## Staphylococcus aureus Conserved virulence factor C (cvfC)

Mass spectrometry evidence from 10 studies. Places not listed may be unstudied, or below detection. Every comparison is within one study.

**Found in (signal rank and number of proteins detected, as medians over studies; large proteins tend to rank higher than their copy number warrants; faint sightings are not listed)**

- cultured cells	rank 820 of 1600 (9 studies, middle half 530 to 920)

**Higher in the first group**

- growth in milk vs growth on BHI [Staphylococcus aureus JE2 (MRSA) cultures grown on agar]: quantified only in Milk (n=5)
- growth in milk vs growth on bovine serum [Staphylococcus aureus JE2 (MRSA) cultures grown on agar]: quantified only in Milk (n=5)

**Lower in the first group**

- stationary phase vs exponential phase [Staphylococcus aureus NCTC8325 cultures in Mueller-Hinton broth]: 5.7x (n=4)
- 500 µM 2,2-dipyridyl (6 h) vs untreated [Staphylococcus aureus USA300 LAC wild-type cells grown in TSB]: quantified only in untreated (n=3)
- 6 µM L15 (5 h) vs DMSO [Staphylococcus aureus USA300 Lac (JE2) cells]: 5.2x (n=4)
- 6 h vs 3 h of growth [cells of Staphylococcus aureus USA300 LAC grown in TSB]: 1.6x (n=4)
- 16 h vs 3 h of growth [cells of Staphylococcus aureus USA300 LAC grown in TSB]: 2.5x (n=4)